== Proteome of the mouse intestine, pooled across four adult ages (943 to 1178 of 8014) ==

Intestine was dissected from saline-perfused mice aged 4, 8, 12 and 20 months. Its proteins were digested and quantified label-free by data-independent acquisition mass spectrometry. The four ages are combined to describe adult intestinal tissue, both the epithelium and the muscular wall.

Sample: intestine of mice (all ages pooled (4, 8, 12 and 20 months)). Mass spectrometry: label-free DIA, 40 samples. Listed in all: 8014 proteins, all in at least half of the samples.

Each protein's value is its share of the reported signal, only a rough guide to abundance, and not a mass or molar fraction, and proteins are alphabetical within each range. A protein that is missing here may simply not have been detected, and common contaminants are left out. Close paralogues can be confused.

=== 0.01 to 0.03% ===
- Abhd14b – Putative protein-lysine deacylase ABHD14B [Q8VCR7]
- Acot13 – Acyl-coenzyme A thioesterase 13 [Q9CQR4]
- Ahsg – Alpha-2-HS-glycoprotein [P29699]
- Aifm1 – Apoptosis-inducing factor 1, mitochondrial [Q9Z0X1]
- Akr1b7 – Aldo-keto reductase family 1 member B7 [P21300]
- Akr7a2 – Aflatoxin B1 aldehyde reductase member 2 [Q8CG76]
- Aldh16a1 – Aldehyde dehydrogenase family 16 member A1 [Q571I9]
- Anks4b – Ankyrin repeat and SAM domain-containing protein 4B [Q8K3X6]
- Api5 – Apoptosis inhibitor 5 [O35841]
- Apob – Apolipoprotein B-100 [E9Q414]
- Aqp1 – Aquaporin-1 [Q02013]
- Arhgap1 – Rho GTPase-activating protein 1 [Q5FWK3]
- Arpc5l – Actin-related protein 2/3 complex subunit 5-like protein [Q9D898]
- Arpin – Arpin [Q9D0A3]
- Asah1 – Acid ceramidase [Q9WV54]
- Astn2 – Astrotactin-2 [Q80Z10]
- Atp6v1a – V-type proton ATPase catalytic subunit A [P50516]
- Bcap31 – B-cell receptor-associated protein 31 [Q61335]
- Calml4 – Calmodulin-like protein 4 [Q91WQ9]
- Cand1 – Cullin-associated NEDD8-dissociated protein 1 [Q6ZQ38]
- Capg – Macrophage-capping protein [P24452]
- Capza1 – F-actin-capping protein subunit alpha-1 [P47753]
- Cbx3 – Chromobox protein homolog 3 [P23198]
- Cd2ap – CD2-associated protein [Q9JLQ0]
- Cd9 – CD9 antigen [P40240]
- Cdhr2 – Cadherin-related family member 2 [E9Q7P9]
- Cela1 – Chymotrypsin-like elastase family member 1 [Q91X79]
- Chmp5 – Charged multivesicular body protein 5 [Q9D7S9]
- Cisd3 – CDGSH iron-sulfur domain-containing protein 3, mitochondrial [B1AR13]
- Ckap4 – Cytoskeleton-associated protein 4 [Q8BMK4]
- Clint1 – Clathrin interactor 1 [Q99KN9]
- Copb1 – Coatomer subunit beta [Q9JIF7]
- Cope – Coatomer subunit epsilon [O89079]
- Cpa1 – Carboxypeptidase A1 [Q7TPZ8]
- Cpt2 – Carnitine O-palmitoyltransferase 2, mitochondrial [P52825]
- Cstb – Cystatin-B [Q62426]
- Ctbp1 – C-terminal-binding protein 1 [O88712]
- Ctsd – Cathepsin D [P18242]
- Cyp2b10 – Cytochrome P450 2B10 [P12791]
- Dazap1 – DAZ-associated protein 1 [Q9JII5]
- Dbnl – Drebrin-like protein [Q62418]
- Ddc – Aromatic-L-amino-acid decarboxylase [O88533]
- Ddx1 – ATP-dependent RNA helicase DDX1 [Q91VR5]
- Defa30 – Defensin, alpha, 30 [E9QPZ2]
- Dgat1 – Diacylglycerol O-acyltransferase 1 [Q9Z2A7]
- Dhrs4 – Dehydrogenase/reductase SDR family member 4 [Q99LB2]
- Dmbt1 – Scavenger receptor cysteine-rich domain-containing protein DMBT1 [Q60997]
- Dnajc8 – DnaJ homolog subfamily C member 8 [Q6NZB0]
- Dnm1l – Dynamin-1-like protein [Q8K1M6]
- Dync1h1 – Cytoplasmic dynein 1 heavy chain 1 [Q9JHU4]
- Dynlrb1 – Dynein light chain roadblock-type 1 [P62627]
- Ehd1 – EH domain-containing protein 1 [Q9WVK4]
- Ehd4 – EH domain-containing protein 4 [Q9EQP2]
- Eif3a – Eukaryotic translation initiation factor 3 subunit A [P23116]
- Eif3b – Eukaryotic translation initiation factor 3 subunit B [Q8JZQ9]
- Eif3e – Eukaryotic translation initiation factor 3 subunit E [P60229]
- Eif3h – Eukaryotic translation initiation factor 3 subunit H [Q91WK2]
- Eif5 – Eukaryotic translation initiation factor 5 [P59325]
- Enpp3 – Ectonucleotide pyrophosphatase/phosphodiesterase family member 3 [Q6DYE8]
- Eprs1 – Bifunctional glutamate/proline--tRNA ligase [Q8CGC7]
- Eps8l2 – Epidermal growth factor receptor kinase substrate 8-like protein 2 [Q99K30]
- Erap1 – Endoplasmic reticulum aminopeptidase 1 [Q9EQH2]
- Erp29 – Endoplasmic reticulum resident protein 29 [P57759]
- Etf1 – Eukaryotic peptide chain release factor subunit 1 [Q8BWY3]
- Fabp5 – Fatty acid-binding protein 5 [Q05816]
- Fam234a – Protein FAM234A [Q8C0Z1]
- Fam3d – Protein FAM3D [P97805]
- Farsa – Phenylalanine--tRNA ligase alpha subunit [Q8C0C7]
- Fasn – Fatty acid synthase [P19096]
- Fermt2 – Fermitin family homolog 2 [Q8CIB5]
- Fkbp3 – Peptidyl-prolyl cis-trans isomerase FKBP3 [Q62446]
- Gale – UDP-glucose 4-epimerase [Q8R059]
- Galm – Galactose mutarotase [Q8K157]
- Gclm – Glutamate--cysteine ligase regulatory subunit [O09172]
- Gfus – GDP-L-fucose synthase [P23591]
- Gnai3 – Guanine nucleotide-binding protein G(i) subunit alpha-3 [Q9DC51]
- Gng2 – Guanine nucleotide-binding protein G(I)/G(S)/G(O) subunit gamma-2 [P63213]
- Gng5 – Guanine nucleotide-binding protein G(I)/G(S)/G(O) subunit gamma-5 [Q80SZ7]
- Gpx4 – Phospholipid hydroperoxide glutathione peroxidase GPX4 [O70325]
- Gss – Glutathione synthetase [P51855]
- Gstt1 – Glutathione S-transferase theta-1 [Q64471]
- Habp2 – Factor VII-activating protease [Q8K0D2]
- Hars1 – Histidine--tRNA ligase, cytoplasmic [Q61035]
- Hdac1 – Histone deacetylase 1 [O09106]
- Hk1 – Hexokinase-1 [P17710]
- Hmga1 – High mobility group protein HMG-I/HMG-Y [P17095]
- Hmgb3 – High mobility group protein B3 [O54879]
- Hmgcl – Hydroxymethylglutaryl-CoA lyase, mitochondrial [P38060]
- Hnrnpul2 – Heterogeneous nuclear ribonucleoprotein U-like protein 2 [Q00PI9]
- Hp1bp3 – Heterochromatin protein 1-binding protein 3 [Q3TEA8]
- Hprt1 – Hypoxanthine-guanine phosphoribosyltransferase [P00493]
- Hsbp1 – Heat shock factor-binding protein 1 [Q9CQZ1]
- Hsd17b10 – 3-hydroxyacyl-CoA dehydrogenase type-2 [O08756]
- Hsd17b12 – Very-long-chain 3-oxoacyl-CoA reductase [O70503]
- Hspa1b – Heat shock 70 kDa protein 1B [P17879]
- Hsph1 – Heat shock protein 105 kDa [Q61699]
- Ifitm3 – Interferon-induced transmembrane protein 3 [Q9CQW9]
- Ighg2c – Immunoglobulin heavy constant gamma 2C [A0A0A6YY53]
- Ighv1-81 – Immunoglobulin heavy variable 1-81 [A0A075B5Y4]
- Igkv10-96 – Immunoglobulin kappa variable 10-96 [A0A140T8M1]
- Igkv8-27 – Immunoglobulin kappa chain variable 8-27 [A0A075B5N4]
- Ilk – Scaffold protein ILK [O55222]
- Iqgap2 – Ras GTPase-activating-like protein IQGAP2 [Q3UQ44]
- Isoc1 – Isochorismatase domain-containing protein 1 [Q91V64]
- Kctd12 – BTB/POZ domain-containing protein KCTD12 [Q6WVG3]
- Khdrbs1 – KH domain-containing, RNA-binding, signal transduction-associated protein 1 [Q60749]
- Khk – Ketohexokinase [P97328]
- Kif5b – Kinesin-1 heavy chain [Q61768]
- Klk1 – Kallikrein-1 [P15947]
- Kng1 – Kininogen-1 [O08677]
- Kras – GTPase KRas [P32883]
- Krt7 – Keratin, type II cytoskeletal 7 [Q9DCV7]
- Lamc1 – Laminin subunit gamma-1 [P02468]
- Lamp1 – Lysosome-associated membrane glycoprotein 1 [P11438]
- Ldhb – L-lactate dehydrogenase B chain [P16125]
- Letm1 – Mitochondrial proton/calcium exchanger protein [Q9Z2I0]
- Lman2 – Vesicular integral-membrane protein VIP36 [Q9DBH5]
- Lmod1 – Leiomodin-1 [Q8BVA4]
- Lpcat3 – Lysophospholipid acyltransferase 5 [Q91V01]
- Lsm3 – U6 snRNA-associated Sm-like protein LSm3 [P62311]
- Lsm7 – U6 snRNA-associated Sm-like protein LSm7 [Q9CQQ8]
- Luc7l2 – Putative RNA-binding protein Luc7-like 2 [Q7TNC4]
- Map2k1 – Dual specificity mitogen-activated protein kinase kinase 1 [P31938]
- Map4 – Microtubule-associated protein 4 [P27546]
- Mapk3 – Mitogen-activated protein kinase 3 [Q63844]
- Mapre1 – Microtubule-associated protein RP/EB family member 1 [Q61166]
- Marcks – Myristoylated alanine-rich C-kinase substrate [P26645]
- Mcam – Cell surface glycoprotein MUC18 [Q8R2Y2]
- Metap2 – Methionine aminopeptidase 2 [O08663]
- Mpp1 – 55 kDa erythrocyte membrane protein [P70290]
- Mptx2 – Pentaxin [D3YYJ7]
- Mtdh – Protein LYRIC [Q80WJ7]
- Myl12a – Myosin, light chain 12A, regulatory, non-sarcomeric [Q6ZWQ9]
- Myo15b – Myosin XVB [A0A1Y7VNG3]
- Nap1l4 – Nucleosome assembly protein 1-like 4 [Q78ZA7]
- Ndufa1 – NADH dehydrogenase [ubiquinone] 1 alpha subcomplex subunit 1 [O35683]
- Ndufa10 – NADH dehydrogenase [ubiquinone] 1 alpha subcomplex subunit 10, mitochondrial [Q99LC3]
- Ndufa2 – NADH dehydrogenase [ubiquinone] 1 alpha subcomplex subunit 2 [Q9CQ75]
- Ndufa5 – NADH dehydrogenase [ubiquinone] 1 alpha subcomplex subunit 5 [Q9CPP6]
- Ndufa6 – NADH dehydrogenase [ubiquinone] 1 alpha subcomplex subunit 6 [Q9CQZ5]
- Ndufa9 – NADH dehydrogenase [ubiquinone] 1 alpha subcomplex subunit 9, mitochondrial [Q9DC69]
- Ndufb5 – NADH dehydrogenase [ubiquinone] 1 beta subcomplex subunit 5, mitochondrial [Q9CQH3]
- Ndufb6 – NADH dehydrogenase [ubiquinone] 1 beta subcomplex subunit 6 [Q3UIU2]
- Ndufs6 – NADH dehydrogenase [ubiquinone] iron-sulfur protein 6, mitochondrial [P52503]
- Npc1l1 – NPC1-like intracellular cholesterol transporter 1 [Q6T3U4]
- Nptn – Neuroplastin [P97300]
- Nqo1 – NAD(P)H dehydrogenase [quinone] 1 [Q64669]
- Nsfl1c – NSFL1 cofactor p47 [Q9CZ44]
- Nucks1 – Nuclear ubiquitous casein and cyclin-dependent kinase substrate 1 [Q80XU3]
- Numa1 – Nuclear mitotic apparatus protein 1 [E9Q7G0]
- Ostc – Oligosaccharyltransferase complex subunit OSTC [Q78XF5]
- Ostf1 – Osteoclast-stimulating factor 1 [Q62422]
- Oxsr1 – Serine/threonine-protein kinase OSR1 [Q6P9R2]
- Pacsin2 – Protein kinase C and casein kinase substrate in neurons protein 2 [Q9WVE8]
- Parva – Alpha-parvin [Q9EPC1]
- Pck2 – Phosphoenolpyruvate carboxykinase [GTP], mitochondrial [Q8BH04]
- Pcna – Proliferating cell nuclear antigen [P17918]
- Pdap1 – 28 kDa heat- and acid-stable phosphoprotein [Q3UHX2]
- Pdcd10 – Programmed cell death protein 10 [Q8VE70]
- Pdcd6 – Programmed cell death protein 6 [P12815]
- Pdia5 – Protein disulfide-isomerase A5 [Q921X9]
- Pfdn2 – Prefoldin subunit 2 [O70591]
- Plch1 – 1-phosphatidylinositol 4,5-bisphosphate phosphodiesterase eta-1 [Q4KWH5]
- Ppid – Peptidyl-prolyl cis-trans isomerase D [Q9CR16]
- Prps2 – Ribose-phosphate pyrophosphokinase 2 [Q9CS42]
- Prxl2b – Prostamide/prostaglandin F synthase [Q9DB60]
- Psmb4 – Proteasome subunit beta type-4 [P99026]
- Psmb8 – Proteasome subunit beta type-8 [P28063]
- Psmc2 – 26S proteasome regulatory subunit 7 [P46471]
- Psmc3 – 26S proteasome regulatory subunit 6A [O88685]
- Pzp – Pregnancy zone protein [Q61838]
- QNG1 – Queuosine 5'-phosphate N-glycosylase/hydrolase [G3X8U3]
- Rab10 – Ras-related protein Rab-10 [P61027]
- Rab14 – Ras-related protein Rab-14 [Q91V41]
- Rab2a – Ras-related protein Rab-2A [P53994]
- Rab6a – Ras-related protein Rab-6A [P35279]
- Rab8b – Ras-related protein Rab-8B [P61028]
- Ralb – Ras-related protein Ral-B [Q9JIW9]
- Rbm39 – RNA-binding protein 39 [Q8VH51]
- Rbm8a – RNA-binding protein 8A [Q9CWZ3]
- Rhoc – Rho-related GTP-binding protein RhoC [Q62159]
- Rmdn3 – Regulator of microtubule dynamics protein 3 [Q3UJU9]
- Rnps1 – RNA-binding protein with serine-rich domain 1 [Q99M28]
- Rps27l – Small ribosomal subunit protein eS27-like [Q6ZWY3]
- Rps6ka1 – Ribosomal protein S6 kinase alpha-1 [P18653]
- Rtcb – RNA-splicing ligase RtcB homolog [Q99LF4]
- Sap18 – Histone deacetylase complex subunit SAP18 [O55128]
- Sars1 – Serine--tRNA ligase, cytoplasmic [P26638]
- Scg2 – Secretogranin-2 [Q03517]
- Sec24d – Sec24-related gene family, member D (S. cerevisiae) [Q6NXL1]
- Septin7 – Septin-7 [O55131]
- Serpinh1 – Serpin H1 [P19324]
- Sf3b3 – Splicing factor 3B subunit 3 [Q921M3]
- Sh3gl1 – Endophilin-A2 [Q62419]
- Slc25a10 – Mitochondrial dicarboxylate carrier [Q9QZD8]
- Slc25a11 – Mitochondrial 2-oxoglutarate/malate carrier protein [Q9CR62]
- Slc25a24 – Mitochondrial adenyl nucleotide antiporter SLC25A24 [Q8BMD8]
- Slc5a4a – Solute carrier family 5 member 4A [Q9ET37]
- Snrnp70 – U1 small nuclear ribonucleoprotein 70 kDa [Q62376]
- Snrpa – U1 small nuclear ribonucleoprotein A [Q62189]
- Snrpd2 – Small nuclear ribonucleoprotein Sm D2 [P62317]
- Snrpg – Small nuclear ribonucleoprotein G [P62309]
- Snu13 – NHP2-like protein 1 [Q9D0T1]
- Snx1 – Sorting nexin-1 [Q9WV80]
- Snx2 – Sorting nexin-2 [Q9CWK8]
- Snx3 – Sorting nexin-3 [O70492]
- Sorbs1 – Sorbin and SH3 domain-containing protein 1 [Q62417]
- Spcs3 – Signal peptidase complex subunit 3 [Q6ZWQ7]
- Spink1 – Serine protease inhibitor Kazal-type 1 [P09036]
- Srsf5 – Serine/arginine-rich splicing factor 5 [O35326]
- St3gal4 – CMP-N-acetylneuraminate-beta-galactosamide-alpha-2,3-sialyltransferase 4 [Q91Y74]
- Sub1 – Activated RNA polymerase II transcriptional coactivator p15 [P11031]
- Tars1 – Threonine--tRNA ligase 1, cytoplasmic [Q9D0R2]
- Tcea1 – Transcription elongation factor A protein 1 [P10711]
- Tecr – Very-long-chain enoyl-CoA reductase [Q9CY27]
- Tfam – Transcription factor A, mitochondrial [P40630]
- Tgm2 – Protein-glutamine gamma-glutamyltransferase 2 [P21981]
- Timm9 – Mitochondrial import inner membrane translocase subunit Tim9 [Q9WV98]
- Tjp2 – Tight junction protein 2 [Q9Z0U1]
- Tmed10 – Transmembrane emp24 domain-containing protein 10 [Q9D1D4]
- Tmed2 – Transmembrane emp24 domain-containing protein 2 [Q9R0Q3]
- Tpd52l2 – Tumor protein D54 [Q9CYZ2]
- Tra2b – Transformer-2 protein homolog beta [P62996]
- Trappc3 – Trafficking protein particle complex subunit 3 [O55013]
- Try10 – Trypsin 10 [Q792Z1]
- Tstd1 – Thiosulfate sulfurtransferase (rhodanese)-like domain-containing 1 [E9PY03]
- Tubb2b – Tubulin beta-2B chain [Q9CWF2]
- U2af1 – Splicing factor U2AF 35 kDa subunit [Q9D883]
- Ubqln1 – Ubiquilin-1 [Q8R317]
- Ubxn2b – UBX domain-containing protein 2B [Q0KL01]
- Ugp2 – UTP--glucose-1-phosphate uridylyltransferase [Q91ZJ5]
- Ugt1a1 – UDP-glucuronosyltransferase 1A1 [Q63886]
- Ugt2b1 – UDP-glucuronosyltransferase [Q8R084]
- Upp1 – Uridine phosphorylase 1 [P52624]
- Usp5 – Ubiquitin carboxyl-terminal hydrolase 5 [P56399]
- Vars1 – Valine--tRNA ligase [Q9Z1Q9]